# SOT8, Cytosolic sulfotransferase 8, Arabidopsis thaliana [Q9FX56]

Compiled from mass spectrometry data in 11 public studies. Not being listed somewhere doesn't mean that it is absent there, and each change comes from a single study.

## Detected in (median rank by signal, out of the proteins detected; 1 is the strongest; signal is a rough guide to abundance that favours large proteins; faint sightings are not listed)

* root | no. 2500 of 6600 (5 studies, 430 to 3700)
* seedling | no. 2900 of 6200 (4 studies, 1300 to 3500)

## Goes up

* nitrogen starvation vs control with nitrogen — Arabidopsis thaliana Col-0 plants — 3.9-fold (n=4)
* nitrogen starvation vs control with nitrogen, in atg5 knockout — Arabidopsis thaliana plants — 2.7-fold (n=4)

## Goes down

* 24 h white light vs 0 h (etiolated) — whole seedlings of Arabidopsis thaliana Col-0 grown 3 days in the dark — 1.6-fold (n=3)
* 48 h white light vs 0 h (etiolated) — whole seedlings of Arabidopsis thaliana Col-0 grown 3 days in the dark — 2.4-fold (n=3)
* 72 h white light vs 0 h (etiolated) — whole seedlings of Arabidopsis thaliana Col-0 grown 3 days in the dark — 2.9-fold (n=3)
* 96 h white light vs 0 h (etiolated) — whole seedlings of Arabidopsis thaliana Col-0 grown 3 days in the dark — 3.8-fold (n=3)
* carbon starvation vs control with carbon — Arabidopsis thaliana Col-0 plants — 2.5-fold (n=4)
* carbon starvation vs control with carbon, in atg7 knockout — Arabidopsis thaliana plants — 3.9-fold (n=4)

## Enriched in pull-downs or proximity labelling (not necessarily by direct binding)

* TurboID-YFP-REM1.2 vs Col-0 without TurboID, both in 0.5 M sorbitol for 15 min — streptavidin pull-downs of biotinylated proteins from five-day-old Arabidopsis thaliana seedlings — quantified only in REM1.2 sorbitol (n=3)